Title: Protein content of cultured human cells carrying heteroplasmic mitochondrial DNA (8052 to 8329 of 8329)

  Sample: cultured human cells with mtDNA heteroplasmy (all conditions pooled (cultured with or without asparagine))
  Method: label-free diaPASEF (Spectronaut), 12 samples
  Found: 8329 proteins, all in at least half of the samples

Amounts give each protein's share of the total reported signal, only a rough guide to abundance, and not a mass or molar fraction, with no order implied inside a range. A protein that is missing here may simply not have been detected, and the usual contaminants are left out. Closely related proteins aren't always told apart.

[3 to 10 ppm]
gene	description
ALG14	UDP-N-acetylglucosamine transferase subunit ALG14
CCDC61	Centrosomal protein CCDC61
CDC25C	M-phase inducer phosphatase 3
CFAP36	Cilia- and flagella-associated protein 36
CHKA	Choline kinase alpha
CHST12	Carbohydrate sulfotransferase 12
CNKSR2	Connector enhancer of kinase suppressor of ras 2
DNAL1	Dynein axonemal light chain 1
EEIG1	Early estrogen-induced gene 1 protein
GALNT18	Polypeptide N-acetylgalactosaminyltransferase 18
H1-1	Histone H1.1
HDAC10	Polyamine deacetylase HDAC10
IFI35	Interferon-induced 35 kDa protein
KCNB1	Potassium voltage-gated channel subfamily B member 1
KDM8	Bifunctional peptidase and arginyl-hydroxylase JMJD5
KYAT1	Kynurenine--oxoglutarate transaminase 1
MAP2K5	Dual specificity mitogen-activated protein kinase kinase 5
NUFIP1	FMR1-interacting protein NUFIP1
OGFRL1	Opioid growth factor receptor-like protein 1
POLR2M	DNA-directed RNA polymerase II subunit GRINL1A, isoforms 4/5
RASD2	GTP-binding protein Rhes
RBAK	RB-associated KRAB zinc finger protein
RELB	Transcription factor RelB
RILP	Rab-interacting lysosomal protein
RNF145	RING finger protein 145
RNF168	E3 ubiquitin-protein ligase RNF168
SREBF2	Sterol regulatory element-binding protein 2
TBC1D19	TBC1 domain family member 19
TMEM44	Transmembrane protein 44
TSEN2	tRNA-splicing endonuclease subunit Sen2
UBA7	Ubiquitin-like modifier-activating enzyme 7
WDR59	GATOR2 complex protein WDR59
ZDHHC12	Palmitoyltransferase ZDHHC12
ZNF615	Zinc finger protein 615

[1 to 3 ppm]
symbol	name
A0A088AWK7	KRAB domain-containing protein
A0A7D5Y1P9	E1A binding protein p300
A4ZI32	Fanconi anemia core complex 100 kDa subunit
A8K3W9	cDNA FLJ77842
ABITRAM	Protein Abitram
ADGRF5	Adhesion G protein-coupled receptor F5
AIG1	Androgen-induced gene 1 protein
AJAP1	Adherens junction-associated protein 1
AKIP1	A-kinase-interacting protein 1
ALMS1	Centrosome-associated protein ALMS1
AMBRA1	Activating molecule in BECN1-regulated autophagy protein 1
ANGEL1	Protein angel homolog 1
ANKRD40	Ankyrin repeat domain-containing protein 40
ANKRD54	Ankyrin repeat domain-containing protein 54
ARHGDIB	Rho GDP-dissociation inhibitor 2
ARID5A	AT-rich interactive domain-containing protein 5A
ARLN	Sarcoplasmic/endoplasmic reticulum calcium ATPase regulator ARLN
ATG14	Beclin 1-associated autophagy-related key regulator
ATP6V0C	V-type proton ATPase proteolipid subunit
ATXN7	Ataxin-7
ATXN7L3	Ataxin-7-like protein 3
ATXN7L3B	Ataxin-7-like protein 3B
B4DSA2	cDNA FLJ50638, highly similar to T-cell immunomodulatory protein
B4DZN6	cDNA FLJ57242, highly similar to DNA excision repair protein ERCC-6
BAMBI	BMP and activin membrane-bound inhibitor homolog
BDP1	Transcription factor TFIIIB component B'' homolog
BICC1	Protein bicaudal C homolog 1
BRCA2	Breast cancer type 2 susceptibility protein
BUB1	Mitotic checkpoint serine/threonine-protein kinase BUB1
C1QL1	C1q-related factor
C2orf42	Uncharacterized protein C2orf42
C5orf22	UPF0489 protein C5orf22
CAPN15	Calpain-15
CAPRIN2	Caprin-2
CCNB2	G2/mitotic-specific cyclin-B2
CDON	Cell adhesion molecule-related/down-regulated by oncogenes
CHMP4A	Charged multivesicular body protein 4a
CHTF8	Chromosome transmission fidelity protein 8 homolog
CKMT2	Creatine kinase S-type, mitochondrial
CLCN4	H(+)/Cl(-) exchange transporter 4
CLSPN	Claspin
CNK3/IPCEF1/CNKSR3	CNK3/IPCEF1 fusion protein
CPA4	Carboxypeptidase A4
CRTC3	CREB-regulated transcription coactivator 3
CTSV	Cathepsin L2
CYP51A1	CYP51A1 protein
DCAF10	DDB1- and CUL4-associated factor 10
DCUN1D4	DCN1-like protein 4
DENND1B	DENN domain-containing protein 1B
DEPDC5	DEP domain containing 5, GATOR1 subcomplex subunit
DMWD	Dystrophia myotonica WD repeat-containing protein
DNAAF2	Protein kintoun
DONSON	Protein downstream neighbor of Son
DYNC2I1	Cytoplasmic dynein 2 intermediate chain 1
DYNLT2B	Dynein light chain Tctex-type protein 2B
E4F1	Transcription factor E4F1
EIF4EBP2	Eukaryotic translation initiation factor 4E-binding protein 2
EPHA3	Ephrin type-A receptor 3
EPM2A	Laforin
ERVK3-1	Endogenous retrovirus group K3 member 1
ESRRA	Steroid hormone receptor ERR1
ETV6	Transcription factor ETV6
EVL	Ena/VASP-like protein
EZH1	Histone-lysine N-methyltransferase EZH1
F5H433	cDNA FLJ55746, moderately similar to Sal-like protein 2
FAM174A	Membrane protein FAM174A
FAM221A	Protein FAM221A
FANCA	Fanconi anemia group A protein
FANCG	Fanconi anemia group G protein
FBRSL1	Fibrosin-1-like protein
FBXO33	F-box only protein 33
FBXW9	F-box/WD repeat-containing protein 9
FGF1	Fibroblast growth factor 1
FGFRL1	Fibroblast growth factor receptor-like 1
FOXM1	Forkhead box protein M1
FOXN3	Forkhead box protein N3
FRA10AC1	Protein FRA10AC1
FSBP	Fibrinogen silencer-binding protein
G6PC3	Glucose-6-phosphatase 3
GAB1	GRB2-associated-binding protein 1
GKAP1	G kinase-anchoring protein 1
GPRASP2	G-protein coupled receptor-associated sorting protein 2
GRB7	Growth factor receptor-bound protein 7
HERC1	Probable E3 ubiquitin-protein ligase HERC1
HMMR	Hyaluronan mediated motility receptor
HNMT	Histamine N-methyltransferase
HRH1	Histamine H1 receptor
ILRUN	Protein ILRUN
INTS6L	Integrator complex subunit 6-like
IQSEC1	IQ motif and SEC7 domain-containing protein 1
ITFG2	KICSTOR complex protein ITFG2
ITPKC	Inositol-trisphosphate 3-kinase C
IVNS1ABP	Influenza virus NS1A-binding protein
JADE3	Protein Jade-3
JMJD7	Bifunctional peptidase and (3S)-lysyl hydroxylase JMJD7
KALRN	Kalirin
KATNBL1	Katanin regulatory subunit B1 like 1
KCTD17	BTB/POZ domain-containing protein KCTD17
KDM4C	Lysine-specific demethylase 4C
KIF3C	Kinesin-like protein KIF3C
KLHDC7B	Kelch domain containing 7B
KMT2E	Inactive histone-lysine N-methyltransferase 2E
LARP1B	La ribonucleoprotein 1B
LCMT2	tRNA wybutosine-synthesizing protein 4
LDB3	LIM domain-binding protein 3
LGR4	Leucine-rich repeat-containing G-protein coupled receptor 4
LMO4	LIM domain transcription factor LMO4
LRP1B	Low-density lipoprotein receptor-related protein 1B
LXN	Latexin
LYRM1	LYR motif-containing protein 1
LZTS3	Leucine zipper putative tumor suppressor 3
MAN1A1	Mannosyl-oligosaccharide 1,2-alpha-mannosidase IA
MAP4K2	Mitogen-activated protein kinase kinase kinase kinase 2
MAPDA	N6-Methyl-AMP deaminase
MCC	Colorectal mutant cancer protein
MCM10	Protein MCM10 homolog
MDGA2	MAM domain-containing glycosylphosphatidylinositol anchor protein 2
MED13L	Mediator of RNA polymerase II transcription subunit 13-like
MGMT	Methylated-DNA--protein-cysteine methyltransferase
MID1IP1	Mid1-interacting protein 1
MLX	Max-like protein X
MSANTD4	Myb/SANT-like DNA-binding domain-containing protein 4
N4BP2	NEDD4-binding protein 2
NAP1L5	Nucleosome assembly protein 1-like 5
NCF2	Neutrophil cytosol factor 2
NEIL1	Endonuclease 8-like 1
NOL4L	Nucleolar protein 4-like
NOTCH1	Neurogenic locus notch homolog protein 1
NYAP2	Neuronal tyrosine-phosphorylated phosphoinositide-3-kinase adapter 2
OGFOD2	2-oxoglutarate and iron-dependent oxygenase domain-containing protein 2
PACSIN3	Protein kinase C and casein kinase substrate in neurons protein 3
PAPPA2	Pappalysin-2
PASK	PAS domain-containing serine/threonine-protein kinase
PCDHGC5	Protocadherin gamma-C5
PCGF3	Polycomb group RING finger protein 3
PCNX1	Pecanex-like protein 1
PID1	PTB-containing, cubilin and LRP1-interacting protein
PLEKHA8	Pleckstrin homology domain-containing family A member 8
PPP1R12B	Protein phosphatase 1 regulatory subunit 12B
PPP1R3D	Protein phosphatase 1 regulatory subunit 3D
PPP2R2D	Serine/threonine-protein phosphatase 2A 55 kDa regulatory subunit B delta isoform
PRDM15	PR domain zinc finger protein 15
PRICKLE2	Prickle-like protein 2
PRIMPOL	DNA-directed primase/polymerase protein
PROSER2	Proline and serine-rich protein 2
PROSER3	Proline and serine rich 3
PRR16	Protein Largen
PSTPIP2	Proline-serine-threonine phosphatase-interacting protein 2
Q2TU82	Kinase
RAB11A	Ras-related protein Rab-11A
RAD1	Cell cycle checkpoint protein RAD1
RAD54L2	Helicase ARIP4
RASGRF2	Ras-specific guanine nucleotide-releasing factor 2
RASGRP1	RAS guanyl releasing protein 1
RBBP8	DNA endonuclease RBBP8
REV3L	DNA polymerase zeta catalytic subunit
RNF135	E3 ubiquitin-protein ligase RNF135
RXRA	Retinoic acid receptor RXR-alpha
RYBP	RING1 and YY1-binding protein
SANBR	SANT and BTB domain regulator of class switch recombination
SCLT1	Sodium channel and clathrin linker 1
SECISBP2	Selenocysteine insertion sequence-binding protein 2
SEPSECS	O-phosphoseryl-tRNA(Sec) selenium transferase
SFR1	Swi5-dependent recombination DNA repair protein 1 homolog
SH3D19	SH3 domain containing 19
SHROOM1	Protein Shroom1
SHROOM3	Protein Shroom3
SLC12A7	Solute carrier family 12 member 7
SLC2A12	Solute carrier family 2, facilitated glucose transporter member 12
SLC9A8	Sodium/hydrogen exchanger 8
SLCO4A1	Solute carrier organic anion transporter family member 4A1
SLX4	Structure-specific endonuclease subunit SLX4
SLX4IP	Protein SLX4IP
SOS2	Son of sevenless homolog 2
SULF2	Extracellular sulfatase Sulf-2
SUSD1	Sushi domain-containing protein 1
TARS3	Threonine--tRNA ligase 2, cytoplasmic
TEX261	Protein TEX261
TFEB	Transcription factor EB
TICRR	Treslin
TLK1	Serine/threonine-protein kinase tousled-like 1
TNFAIP8	Tumor necrosis factor alpha-induced protein 8
TNFRSF19	Tumor necrosis factor receptor superfamily member 19
TPCN2	Two pore channel protein 2
TSHZ3	Teashirt homolog 3
TULP4	Tubby-related protein 4
ULK3	Serine/threonine-protein kinase ULK3
VGLL3	Transcription cofactor vestigial-like protein 3
VHL	von Hippel-Lindau disease tumor suppressor
WEE1	Wee1-like protein kinase
WHAMM	WASP homolog-associated protein with actin, membranes and microtubules
WNK2	Serine/threonine-protein kinase WNK2
YAE1	Protein YAE1 homolog
ZBED4	Zinc finger BED domain-containing protein 4
ZBTB17	Zinc finger and BTB domain-containing protein 17
ZBTB18	Zinc finger and BTB domain-containing protein 18
ZBTB48	Zinc finger and BTB domain-containing protein 48
ZBTB5	Zinc finger and BTB domain-containing protein 5
ZC3H12A	Endoribonuclease ZC3H12A
ZC3H8	Zinc finger CCCH domain-containing protein 8
ZFPM1	Zinc finger protein ZFPM1
ZMYM6	Zinc finger MYM-type protein 6
ZNF12	Zinc finger protein 12
ZNF142	Zinc finger protein 142
ZNF184	Zinc finger protein 184
ZNF205	Transcriptional repressor RHIT
ZNF250	Zinc finger protein 250
ZNF35	Zinc finger protein 35
ZNF407	Zinc finger protein 407
ZNF597	Zinc finger protein 597
ZNF611	Zinc finger protein 611
ZNF655	Zinc finger protein 655
ZNF703	Zinc finger protein 703
ZNF746	Zinc finger protein 746
ZNF8	Zinc finger protein 8
ZNF808	Zinc finger protein 808
ZSCAN20	Zinc finger and SCAN domain-containing protein 20
ZSCAN21	Zinc finger and SCAN domain-containing protein 21
ZSCAN26	Zinc finger and SCAN domain-containing protein 26
ZSCAN31	Zinc finger and SCAN domain-containing protein 31

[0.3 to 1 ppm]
symbol	protein_name
AFF3	AF4/FMR2 family member 3
AMER1	APC membrane recruitment protein 1
B3KS18	cDNA FLJ35285 fis, clone PROST2008079, highly similar to Golgi phosphoprotein 3
B4DIU6	cDNA FLJ59542, highly similar to Sad1/unc-84-like protein 2
EDA2R	Tumor necrosis factor receptor superfamily member 27
FAM110B	Protein FAM110B
FNIP2	Folliculin-interacting protein 2
FOSL1	Fos-related antigen 1
GBP3	Guanylate-binding protein 3
HRMT1L2	Protein arginine methyltransferase 1 isoform 4
INSIG1	Insulin-induced gene 1 protein
KIAA0367	KIAA0367, isoform CRA_b
LRRC49	Leucine-rich repeat-containing protein 49
MT1F	Metallothionein-1F
PALB2	Partner and localizer of BRCA2
PTPDC1	Protein tyrosine phosphatase domain-containing protein 1
RESF1	Retroelement silencing factor 1
SGK3	Serine/threonine-protein kinase Sgk3
TET3	Methylcytosine dioxygenase TET3
ZNF211	Zinc finger protein 211
ZNF335	Zinc finger protein 335
ZNF618	Zinc finger protein 618
ZNF625	Zinc finger protein 625

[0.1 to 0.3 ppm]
gene	protein
BHLHE41	Class E basic helix-loop-helix protein 41